== PF3D7_1008400 26S protease regulatory subunit 4, putative in Plasmodium falciparum ==

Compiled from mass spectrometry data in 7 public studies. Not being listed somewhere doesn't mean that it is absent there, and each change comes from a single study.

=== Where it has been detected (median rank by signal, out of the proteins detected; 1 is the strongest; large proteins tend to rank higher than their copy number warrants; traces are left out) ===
- asexual blood stage (Plasmodium falciparum with Homo sapiens) | no. 290 of 5900 (1 study)
- cultured cells (Plasmodium falciparum with Homo sapiens) | no. 200 of 2500 (1 study)
- stage V gametocytes | no. 210 of 2300 (1 study)
- cultured cells | no. 340 of 3800 (2 studies, 230 to 450)
- gametocytes | no. 410 of 4300 (1 study)

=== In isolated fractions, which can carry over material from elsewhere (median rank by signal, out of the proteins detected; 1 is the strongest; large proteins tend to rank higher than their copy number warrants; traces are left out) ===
- gametocytes, 25-35% sucrose fraction | no. 340 of 1600 (1 study)

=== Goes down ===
- Plasmodium falciparum parasites in cultured human red blood cells, whole cell lysate | GID2 knockout vs wild type | 1.7× (n=5)

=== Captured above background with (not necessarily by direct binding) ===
- streptavidin pull-downs from schizont-stage Plasmodium falciparum NF54 parasites cultured in human erythrocytes | PfSAMS-GFP-BirA pull-down vs wild-type NF54 control pull-down | 4.1× (n=3)